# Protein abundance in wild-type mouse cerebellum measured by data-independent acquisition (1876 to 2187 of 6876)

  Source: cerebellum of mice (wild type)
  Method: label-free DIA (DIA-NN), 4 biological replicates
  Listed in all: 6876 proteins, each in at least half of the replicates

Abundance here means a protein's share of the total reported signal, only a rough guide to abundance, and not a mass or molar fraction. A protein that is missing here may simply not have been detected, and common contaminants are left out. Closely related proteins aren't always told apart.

| rank | gene name | protein | share (ppm) |
| --- | --- | --- | --- |
| 1876 | Dnajb11 | DnaJ homolog subfamily B member 11 | 61 |
| 1877 | Arl1 | ADP-ribosylation factor-like protein 1 | 61 |
| 1878 | Arpin | Arpin | 61 |
| 1879 | Mprip | Myosin phosphatase Rho-interacting protein | 61 |
| 1880 | Lamp1 | Lysosome-associated membrane glycoprotein 1 | 61 |
| 1881 | Ttc9 | Tetratricopeptide repeat protein 9A | 61 |
| 1882 | Suclg2 | Succinate--CoA ligase [GDP-forming] subunit beta, mitochondrial | 61 |
| 1883 | Eri3 | ERI1 exoribonuclease 3 | 61 |
| 1884 | Adss2 | Adenylosuccinate synthetase isozyme 2 | 61 |
| 1885 | Eif3d | Eukaryotic translation initiation factor 3 subunit D | 61 |
| 1886 | Pacsin2 | Protein kinase C and casein kinase substrate in neurons protein 2 | 61 |
| 1887 | Csnk1a1 | Casein kinase I isoform alpha | 61 |
| 1888 | Cpe | Carboxypeptidase E | 60 |
| 1889 | Gabrg2 | Gamma-aminobutyric acid receptor subunit gamma-2 | 60 |
| 1890 | Usp9x | Ubiquitin carboxyl-terminal hydrolase 9X | 60 |
| 1891 | Cyfip2 | Cytoplasmic FMR1-interacting protein 2 | 60 |
| 1892 | Rars1 | Arginine--tRNA ligase, cytoplasmic | 60 |
| 1893 | Clu | Clusterin | 60 |
| 1894 | Fsd1 | Fibronectin type III and SPRY domain-containing protein 1 | 60 |
| 1895 | Fn3krp | Ketosamine-3-kinase | 60 |
| 1896 | Bcl2l13 | Bcl-2-like protein 13 | 60 |
| 1897 | Ap3s1 | AP-3 complex subunit sigma-1 | 60 |
| 1898 | Mras | Ras-related protein M-Ras | 60 |
| 1899 | Psmd4 | 26S proteasome non-ATPase regulatory subunit 4 | 60 |
| 1900 | Sema4d | Semaphorin-4D | 60 |
| 1901 | Prpf38b | Pre-mRNA-splicing factor 38B | 60 |
| 1902 | Camkk2 | Calcium/calmodulin-dependent protein kinase kinase 2 | 60 |
| 1903 | Ipo5 | Importin-5 | 60 |
| 1904 | Rprd1a | Regulation of nuclear pre-mRNA domain-containing protein 1A | 60 |
| 1905 | Usp7 | Ubiquitin carboxyl-terminal hydrolase 7 | 60 |
| 1906 | Ube3a | Ubiquitin-protein ligase E3A | 60 |
| 1907 | Fgf12 | Fibroblast growth factor 12 | 60 |
| 1908 | Bckdha | 2-oxoisovalerate dehydrogenase subunit alpha, mitochondrial | 60 |
| 1909 | Lpcat4 | Lysophospholipid acyltransferase LPCAT4 | 59 |
| 1910 | Gapvd1 | GTPase-activating protein and VPS9 domain-containing protein 1 | 59 |
| 1911 | Lsm2 | U6 snRNA-associated Sm-like protein LSm2 | 59 |
| 1912 | Prkar1b | cAMP-dependent protein kinase type I-beta regulatory subunit | 59 |
| 1913 | Ctnnd1 | Catenin delta-1 | 59 |
| 1914 | Ik | Protein Red | 59 |
| 1915 | Ablim2 | Actin-binding LIM protein 2 | 59 |
| 1916 | App | Amyloid-beta precursor protein | 59 |
| 1917 | Dnajc11 | DnaJ homolog subfamily C member 11 | 59 |
| 1918 | Dctn4 | Dynactin subunit 4 | 59 |
| 1919 | Sord | Sorbitol dehydrogenase | 59 |
| 1920 | Prkca | Protein kinase C alpha type | 59 |
| 1921 | Psmb3 | Proteasome subunit beta type-3 | 59 |
| 1922 | Asl | Argininosuccinate lyase | 59 |
| 1923 | Celf1 | CUGBP Elav-like family member 1 | 59 |
| 1924 | Ajm1 | Apical junction component 1 homolog | 59 |
| 1925 | Ubl4a | Ubiquitin-like protein 4A | 59 |
| 1926 | Ptgr2 | Prostaglandin reductase 2 | 59 |
| 1927 | Prep | Prolyl endopeptidase | 59 |
| 1928 | Gjc3 | Gap junction gamma-3 protein | 59 |
| 1929 | Rnf114 | E3 ubiquitin-protein ligase RNF114 | 59 |
| 1930 | Tmem126a | Transmembrane protein 126A | 59 |
| 1931 | Atp13a1 | Endoplasmic reticulum transmembrane helix translocase | 58 |
| 1932 | Snta1 | Alpha-1-syntrophin | 58 |
| 1933 | Mvd | Diphosphomevalonate decarboxylase | 58 |
| 1934 | Ampd3 | AMP deaminase 3 | 58 |
| 1935 | Cnpy2 | Protein canopy homolog 2 | 58 |
| 1936 | Stub1 | E3 ubiquitin-protein ligase CHIP | 58 |
| 1937 | S100a6 | Protein S100-A6 | 58 |
| 1938 | Dnpep | Aspartyl aminopeptidase | 58 |
| 1939 | Ralb | Ras-related protein Ral-B | 58 |
| 1940 | Syn3 | Synapsin-3 | 58 |
| 1941 | F3 | Tissue factor | 58 |
| 1942 | Msi2 | RNA-binding protein Musashi homolog 2 | 58 |
| 1943 | Purg | Purine-rich element-binding protein gamma | 58 |
| 1944 | Aldh3a2 | Aldehyde dehydrogenase family 3 member A2 | 58 |
| 1945 | Apool | MICOS complex subunit Mic27 | 58 |
| 1946 | Plxnb2 | Plexin-B2 | 58 |
| 1947 | Endog | Endonuclease G, mitochondrial | 58 |
| 1948 | Nomo1 | BOS complex subunit NOMO1 | 58 |
| 1949 | Trir | Telomerase RNA component interacting RNase | 58 |
| 1950 | Dhrs4 | Dehydrogenase/reductase SDR family member 4 | 58 |
| 1951 | Slc27a4 | Long-chain fatty acid transport protein 4 | 57 |
| 1952 | Pam16 | Mitochondrial import inner membrane translocase subunit TIM16 | 57 |
| 1953 | Nectin1 | Nectin-1 | 57 |
| 1954 | Ttr | Transthyretin | 57 |
| 1955 | Dgkg | Diacylglycerol kinase gamma | 57 |
| 1956 | Mtnd1 | NADH-ubiquinone oxidoreductase chain 1 | 57 |
| 1957 | Snrpc | U1 small nuclear ribonucleoprotein C | 57 |
| 1958 | S1pr1 | Sphingosine 1-phosphate receptor 1 | 57 |
| 1959 | Copg1 | Coatomer subunit gamma-1 | 57 |
| 1960 | Mical3 | [F-actin]-monooxygenase MICAL3 | 57 |
| 1961 | Rabl6 | Rab-like protein 6 | 57 |
| 1962 | Cntfr | Ciliary neurotrophic factor receptor subunit alpha | 57 |
| 1963 | Ablim3 | Actin-binding LIM protein 3 | 57 |
| 1964 | Eif3h | Eukaryotic translation initiation factor 3 subunit H | 57 |
| 1965 | Nucb1 | Nucleobindin-1 | 57 |
| 1966 | Slc25a1 | Tricarboxylate transport protein, mitochondrial | 57 |
| 1967 | Frrs1l | DOMON domain-containing protein FRRS1L | 57 |
| 1968 | Serhl | Serine hydrolase-like protein | 57 |
| 1969 | Arfip2 | Arfaptin-2 | 57 |
| 1970 | Ncam2 | Neural cell adhesion molecule 2 | 57 |
| 1971 | Dlgap1 | Disks large-associated protein 1 | 57 |
| 1972 | Mindy1 | Ubiquitin carboxyl-terminal hydrolase MINDY-1 | 57 |
| 1973 | Sart3 | Spliceosome associated factor 3, U4/U6 recycling protein | 57 |
| 1974 | Rabggta | Geranylgeranyl transferase type-2 subunit alpha | 56 |
| 1975 | Celf4 | CUGBP Elav-like family member 4 | 56 |
| 1976 | Vps4a | Vacuolar protein sorting-associated protein 4A | 56 |
| 1977 | Chd4 | Chromodomain-helicase-DNA-binding protein 4 | 56 |
| 1978 | Prrc2c | Protein PRRC2C | 56 |
| 1979 | Itgb1 | Integrin beta-1 | 56 |
| 1980 | Cacna1a | Voltage-dependent P/Q-type calcium channel subunit alpha-1A | 56 |
| 1981 | Apba1 | Amyloid-beta A4 precursor protein-binding family A member 1 | 56 |
| 1982 | Ddx46 | Probable ATP-dependent RNA helicase DDX46 | 56 |
| 1983 | Rbbp9 | Serine hydrolase RBBP9 | 56 |
| 1984 | Nudcd2 | NudC domain-containing protein 2 | 56 |
| 1985 | Tmed7 | Transmembrane p24-trafficking protein 7 | 56 |
| 1986 | Flna | Filamin-A | 56 |
| 1987 | Habp4 | Intracellular hyaluronan-binding protein 4 | 56 |
| 1988 | Pls3 | Plastin-3 | 56 |
| 1989 | Ranbp3 | Ran-binding protein 3 | 56 |
| 1990 | Vwa5a | von Willebrand factor A domain-containing protein 5A | 56 |
| 1991 | Fmr1 | Fragile X messenger ribonucleoprotein 1 | 56 |
| 1992 | Fam136a | Protein FAM136A | 56 |
| 1993 | Rab11fip5 | Rab11 family-interacting protein 5 | 56 |
| 1994 | Pcyox1 | Prenylcysteine oxidase 1 | 56 |
| 1995 | Smarca5 | SWI/SNF-related matrix-associated actin-dependent regulator of chromatin subfamily A member 5 | 56 |
| 1996 | Mff | Mitochondrial fission factor | 56 |
| 1997 | Eif4g3 | Eukaryotic translation initiation factor 4 gamma 3 | 56 |
| 1998 | Dnajb4 | DnaJ homolog subfamily B member 4 | 56 |
| 1999 | Gnl1 | Guanine nucleotide-binding protein-like 1 | 56 |
| 2000 | Ptp4a1 | Protein tyrosine phosphatase type IVA 1 | 56 |
| 2001 | Relch | RAB11-binding protein RELCH | 56 |
| 2002 | Pkp4 | Plakophilin-4 | 56 |
| 2003 | Smarca2 | SWI/SNF-related matrix-associated actin-dependent regulator of chromatin subfamily A member 2 | 55 |
| 2004 | Tmx1 | Thioredoxin-related transmembrane protein 1 | 55 |
| 2005 | Mien1 | Migration and invasion enhancer 1 | 55 |
| 2006 | Alcam | CD166 antigen | 55 |
| 2007 | Larp1 | La-related protein 1 | 55 |
| 2008 | Nsdhl | Sterol-4-alpha-carboxylate 3-dehydrogenase, decarboxylating | 55 |
| 2009 | Tm9sf4 | Transmembrane 9 superfamily member 4 | 55 |
| 2010 | Nup93 | Nuclear pore complex protein Nup93 | 55 |
| 2011 | Rab21 | Ras-related protein Rab-21 | 55 |
| 2012 | Ube2e3/Ube2e2 | Ubiquitin-conjugating enzyme E2 E3 | 55 |
| 2013 | Mob4 | MOB-like protein phocein | 55 |
| 2014 | Eif2b3 | Eukaryotic translation initiation factor 2B, subunit 3 | 55 |
| 2015 | Cstb | Cystatin-B | 55 |
| 2016 | Adsl | Adenylosuccinate lyase | 55 |
| 2017 | Eps15 | Epidermal growth factor receptor substrate 15 | 55 |
| 2018 | Psmd9 | 26S proteasome non-ATPase regulatory subunit 9 | 55 |
| 2019 | Nudcd3 | NudC domain-containing protein 3 | 55 |
| 2020 | Atl1 | Atlastin-1 | 55 |
| 2021 | Snx30 | Sorting nexin-30 | 55 |
| 2022 | Epn2 | Epsin-2 | 55 |
| 2023 | Edc4 | Enhancer of mRNA-decapping protein 4 | 54 |
| 2024 | Grm2 | Metabotropic glutamate receptor 2 | 54 |
| 2025 | Numa1 | Nuclear mitotic apparatus protein 1 | 54 |
| 2026 | Pakap | PALM2-AKAP2 fusion protein | 54 |
| 2027 | Eif4g1 | Eukaryotic translation initiation factor 4 gamma 1 | 54 |
| 2028 | Arr3 | Arrestin-C | 54 |
| 2029 | Cbr4 | 3-oxoacyl-[acyl-carrier-protein] reductase | 54 |
| 2030 | Nploc4 | Nuclear protein localization protein 4 homolog | 54 |
| 2031 | Srgap3 | SLIT-ROBO Rho GTPase-activating protein 3 | 54 |
| 2032 | Gm2a | Ganglioside GM2 activator | 54 |
| 2033 | Rnpep | Aminopeptidase B | 54 |
| 2034 | Sec23ip | SEC23-interacting protein | 54 |
| 2035 | Enpp6 | Glycerophosphocholine cholinephosphodiesterase ENPP6 | 54 |
| 2036 | Serpinb6 | Serpin B6 | 54 |
| 2037 | Pck2 | Phosphoenolpyruvate carboxykinase [GTP], mitochondrial | 54 |
| 2038 | Slc25a51 | Mitochondrial nicotinamide adenine dinucleotide transporter SLC25A51 | 54 |
| 2039 | Cnksr2 | Connector enhancer of kinase suppressor of ras 2 | 54 |
| 2040 | Clmn | Calmin | 54 |
| 2041 | Cpsf7 | Cleavage and polyadenylation specificity factor subunit 7 | 54 |
| 2042 | Nrbp2 | Nuclear receptor-binding protein 2 | 54 |
| 2043 | Nudt2 | Bis(5'-nucleosyl)-tetraphosphatase [asymmetrical] | 54 |
| 2044 | Emc7 | Endoplasmic reticulum membrane protein complex subunit 7 | 54 |
| 2045 | Cyp51a1 | Lanosterol 14-alpha demethylase | 54 |
| 2046 | Rbm25 | RNA-binding protein 25 | 54 |
| 2047 | Slc25a23 | Mitochondrial adenyl nucleotide antiporter SLC25A23 | 54 |
| 2048 | Stoml2 | Stomatin-like protein 2, mitochondrial | 54 |
| 2049 | Prpf6 | Pre-mRNA-processing factor 6 | 54 |
| 2050 | Rab39b | Ras-related protein Rab-39B | 54 |
| 2051 | Rab4b | Ras-related protein Rab-4B | 54 |
| 2052 | Rap2a | Ras-related protein Rap-2a | 54 |
| 2053 | Kif21a | Kinesin-like protein KIF21A | 54 |
| 2054 | Eml4 | Echinoderm microtubule-associated protein-like 4 | 54 |
| 2055 | Mlf2 | Myeloid leukemia factor 2 | 54 |
| 2056 | Ppp1r1a | Protein phosphatase 1 regulatory subunit 1A | 54 |
| 2057 | Jam3 | Junctional adhesion molecule C | 54 |
| 2058 | Grm4 | Metabotropic glutamate receptor 4 | 53 |
| 2059 | Rhob | Rho-related GTP-binding protein RhoB | 53 |
| 2060 | Rbm17 | Splicing factor 45 | 53 |
| 2061 | Fnta | Protein farnesyltransferase/geranylgeranyltransferase type-1 subunit alpha | 53 |
| 2062 | Ssr1 | Translocon-associated protein subunit alpha | 53 |
| 2063 | Map1lc3b | Microtubule-associated protein 1 light chain 3 beta | 53 |
| 2064 | Dnm2 | Dynamin-2 | 53 |
| 2065 | Arhgap5 | Rho GTPase-activating protein 5 | 53 |
| 2066 | Golga5 | Golgin subfamily A member 5 | 53 |
| 2067 | Twf2 | Twinfilin-2 | 53 |
| 2068 | Bri3bp | BRI3-binding protein | 53 |
| 2069 | Nt5dc3 | 5'-nucleotidase domain-containing protein 3 | 53 |
| 2070 | Gsk3a | Glycogen synthase kinase-3 alpha | 53 |
| 2071 | Vps36 | Vacuolar protein-sorting-associated protein 36 | 53 |
| 2072 | Hebp1 | Heme-binding protein 1 | 53 |
| 2073 | Trappc6b | Trafficking protein particle complex subunit 6B | 53 |
| 2074 | Stxbp5l | Syntaxin-binding protein 5-like | 53 |
| 2075 | Itsn1 | Intersectin-1 | 53 |
| 2076 | Hycc2 | Hyccin 2 | 53 |
| 2077 | Brsk2 | Serine/threonine-protein kinase BRSK2 | 53 |
| 2078 | Ipo9 | Importin-9 | 53 |
| 2079 | Xkr7 | XK-related protein 7 | 53 |
| 2080 | Osbpl8 | Oxysterol-binding protein-related protein 8 | 53 |
| 2081 | Pmm2 | Phosphomannomutase 2 | 53 |
| 2082 | Tubal3 | Tubulin alpha chain-like 3 | 53 |
| 2083 | Eif2s2 | Eukaryotic translation initiation factor 2 subunit 2 | 53 |
| 2084 | Agfg1 | Arf-GAP domain and FG repeat-containing protein 1 | 53 |
| 2085 | Scamp3 | Secretory carrier-associated membrane protein 3 | 53 |
| 2086 | Bcar1 | Breast cancer anti-estrogen resistance protein 1 | 53 |
| 2087 | Col4a2 | Collagen alpha-2(IV) chain | 53 |
| 2088 | Rbm4/Rbm4b | RNA-binding protein 4 | 53 |
| 2089 | Ktn1 | Kinectin | 53 |
| 2090 | Nfs1 | Cysteine desulfurase | 52 |
| 2091 | Prune1 | Exopolyphosphatase PRUNE1 | 52 |
| 2092 | Supt16h | FACT complex subunit SPT16 | 52 |
| 2093 | Pip4k2b | Phosphatidylinositol 5-phosphate 4-kinase type-2 beta | 52 |
| 2094 | Ppfia3 | Liprin-alpha-3 | 52 |
| 2095 | Aarsd1 | Alanyl-tRNA editing protein Aarsd1 | 52 |
| 2096 | Osbp | Oxysterol-binding protein 1 | 52 |
| 2097 | Sdhd | Succinate dehydrogenase [ubiquinone] cytochrome b small subunit, mitochondrial | 52 |
| 2098 | Alg2 | Alpha-1,3/1,6-mannosyltransferase ALG2 | 52 |
| 2099 | Fech | Ferrochelatase, mitochondrial | 52 |
| 2100 | Nova2 | RNA-binding protein Nova-2 | 52 |
| 2101 | Rbm12 | RNA-binding protein 12 | 52 |
| 2102 | Sez6l2 | Seizure 6-like protein 2 | 52 |
| 2103 | Ryr2 | Ryanodine receptor 2 | 52 |
| 2104 | Kif1c/Kif1a/Kif1b | Kinesin-like protein KIF1C | 52 |
| 2105 | Hsdl1 | Inactive hydroxysteroid dehydrogenase-like protein 1 | 52 |
| 2106 | Rab3gap2 | Rab3 GTPase-activating protein non-catalytic subunit | 52 |
| 2107 | Gde1 | Glycerophosphodiester phosphodiesterase 1 | 52 |
| 2108 | Scai | Protein SCAI | 52 |
| 2109 | Slc44a1 | Choline transporter-like protein 1 | 52 |
| 2110 | Psap | Prosaposin | 52 |
| 2111 | Cisd2 | CDGSH iron-sulfur domain-containing protein 2 | 52 |
| 2112 | Ciapin1 | Anamorsin | 52 |
| 2113 | Itpka | Inositol-trisphosphate 3-kinase A | 52 |
| 2114 | Actn1 | Alpha-actinin-1 | 52 |
| 2115 | Micos13 | MICOS complex subunit MIC13 | 52 |
| 2116 | Cars1 | Cysteine--tRNA ligase, cytoplasmic | 52 |
| 2117 | Carmil2 | Capping protein, Arp2/3 and myosin-I linker protein 2 | 52 |
| 2118 | Mtfr1l | Mitochondrial fission regulator 1-like | 52 |
| 2119 | Myo6 | Unconventional myosin-VI | 52 |
| 2120 | Rhot2 | Mitochondrial Rho GTPase 2 | 52 |
| 2121 | Psd2 | PH and SEC7 domain-containing protein 2 | 51 |
| 2122 | Lyn | Tyrosine-protein kinase Lyn | 51 |
| 2123 | Gabrd | Gamma-aminobutyric acid receptor subunit delta | 51 |
| 2124 | Isoc1 | Isochorismatase domain-containing protein 1 | 51 |
| 2125 | Cul1 | Cullin-1 | 51 |
| 2126 | Iscu | Iron-sulfur cluster assembly enzyme ISCU | 51 |
| 2127 | Rif1 | Telomere-associated protein RIF1 | 51 |
| 2128 | Dcun1d1 | DCN1-like protein 1 | 51 |
| 2129 | Ncan | Neurocan core protein | 51 |
| 2130 | Ermn | Ermin | 51 |
| 2131 | Wasl | Actin nucleation-promoting factor WASL | 51 |
| 2132 | H2-L | H-2 class I histocompatibility antigen, L-D alpha chain | 51 |
| 2133 | Rpl22l1 | Ribosomal protein eL22-like 1 | 51 |
| 2134 | Smc3 | Structural maintenance of chromosomes protein 3 | 51 |
| 2135 | Czib | CXXC motif containing zinc binding protein | 51 |
| 2136 | Agap3 | Arf-GAP with GTPase, ANK repeat and PH domain-containing protein 3 | 51 |
| 2137 | Ptpra | Receptor-type tyrosine-protein phosphatase alpha | 51 |
| 2138 | Acss2 | Acetyl-coenzyme A synthetase, cytoplasmic | 51 |
| 2139 | Abcd3 | ATP-binding cassette sub-family D member 3 | 51 |
| 2140 | Irf2bpl | Probable E3 ubiquitin-protein ligase IRF2BPL | 51 |
| 2141 | Ubtf | Nucleolar transcription factor 1 | 51 |
| 2142 | Scarb2 | Lysosome membrane protein 2 | 51 |
| 2143 | Rexo2 | Oligoribonuclease, mitochondrial | 51 |
| 2144 | Aspa | Aspartoacylase | 51 |
| 2145 | Htt | Huntingtin | 51 |
| 2146 | Acsl3 | Fatty acid CoA ligase Acsl3 | 51 |
| 2147 | Polr2e | DNA-directed RNA polymerases I, II, and III subunit RPABC1 | 51 |
| 2148 | Cntnap2 | Contactin-associated protein-like 2 | 51 |
| 2149 | Dmtn | Dematin | 51 |
| 2150 | Ppm1a | Protein phosphatase 1A | 51 |
| 2151 | Nop56 | Nucleolar protein 56 | 50 |
| 2152 | Baz1b | Tyrosine-protein kinase BAZ1B | 50 |
| 2153 | Ppfia2 | Liprin-alpha-2 | 50 |
| 2154 | Nfu1 | NFU1 iron-sulfur cluster scaffold homolog, mitochondrial | 50 |
| 2155 | Clasp1 | CLIP-associating protein 1 | 50 |
| 2156 | Sco1 | Protein SCO1 homolog, mitochondrial | 50 |
| 2157 | Ubxn6 | UBX domain-containing protein 6 | 50 |
| 2158 | RtcA | RNA 3'-terminal phosphate cyclase | 50 |
| 2159 | Vps45 | Vacuolar protein sorting-associated protein 45 | 50 |
| 2160 | Trip12 | E3 ubiquitin-protein ligase TRIP12 | 50 |
| 2161 | Bcas3 | BCAS3 microtubule associated cell migration factor | 50 |
| 2162 | Ppp1r12a | Protein phosphatase 1 regulatory subunit 12A | 50 |
| 2163 | Eif3g | Eukaryotic translation initiation factor 3 subunit G | 50 |
| 2164 | Slc20a2 | Sodium-dependent phosphate transporter 2 | 50 |
| 2165 | Sh3bgrl | Adapter Sh3bgrl | 50 |
| 2166 | Rab8a | Ras-related protein Rab-8A | 50 |
| 2167 | Arap2 | Arf-GAP with Rho-GAP domain, ANK repeat and PH domain-containing protein 2 | 50 |
| 2168 | Vbp1 | Prefoldin subunit 3 | 50 |
| 2169 | Lsm8 | U6 snRNA-associated Sm-like protein LSm8 | 50 |
| 2170 | Tsfm | Elongation factor Ts, mitochondrial | 50 |
| 2171 | Adissp | Adipose-secreted signaling protein | 50 |
| 2172 | Gnb2 | Guanine nucleotide-binding protein G(I)/G(S)/G(T) subunit beta-2 | 50 |
| 2173 | Mlc1 | Membrane protein MLC1 | 50 |
| 2174 | Ldah | Lipid droplet-associated hydrolase | 50 |
| 2175 | Nck2 | Cytoplasmic protein NCK2 | 50 |
| 2176 | Nt5c2 | Cytosolic purine 5'-nucleotidase | 50 |
| 2177 | Sltm | SAFB-like transcription modulator | 50 |
| 2178 | C9orf72 | Guanine nucleotide exchange factor C9orf72 homolog | 49 |
| 2179 | Nlgn3 | Neuroligin-3 | 49 |
| 2180 | Abce1 | ATP-binding cassette sub-family E member 1 | 49 |
| 2181 | Opa3 | Optic atrophy 3 protein homolog | 49 |
| 2182 | Gria3 | Glutamate receptor 3 | 49 |
| 2183 | Snx5 | Sorting nexin-5 | 49 |
| 2184 | Zranb2 | Zinc finger Ran-binding domain-containing protein 2 | 49 |
| 2185 | Qars1 | Glutamine--tRNA ligase | 49 |
| 2186 | Snx6 | Sorting nexin-6 | 49 |
| 2187 | Slc4a10 | Sodium-driven chloride bicarbonate exchanger | 49 |